Title: Caenorhabditis elegans rpoa-49, RNA POlymerase I (A) subunit

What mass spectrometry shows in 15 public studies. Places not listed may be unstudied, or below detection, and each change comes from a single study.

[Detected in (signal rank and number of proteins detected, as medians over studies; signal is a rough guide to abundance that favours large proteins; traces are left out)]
young adult; #860 of 5400 (1 study)
gonad; #880 of 2500 (1 study)
whole animal; #2000 of 5000 (3 studies, 1800 to 2300)
whole organism; #2200 of 4100 (6 studies, 1800 to 2800)
whole body; #2700 of 5100 (3 studies, 2300 to 3200)

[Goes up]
ncl-1 RNAi vs control RNAi at adult day 6, in whole adult Caenorhabditis elegans worms fed E. coli HT115: 2.5× (n=5)
ncl-1 RNAi vs control RNAi at adult day 12, in whole adult Caenorhabditis elegans worms fed E. coli HT115: 3.2× (n=5)

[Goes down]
day 6 vs day 0, wild type, in insoluble protein aggregates from Caenorhabditis elegans: 2.9× (n=3)
adult day 12 vs adult day 2, both control RNAi, in whole adult Caenorhabditis elegans worms fed E. coli HT115: 2.4× (n=5)

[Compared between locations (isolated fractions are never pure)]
gonad vs intestine, single-worm tissue, in Caenorhabditis elegans: 9.8× higher (n=6)
gonad vs intestine, tissue pooled from five worms, in Caenorhabditis elegans: 9.5× higher (n=4)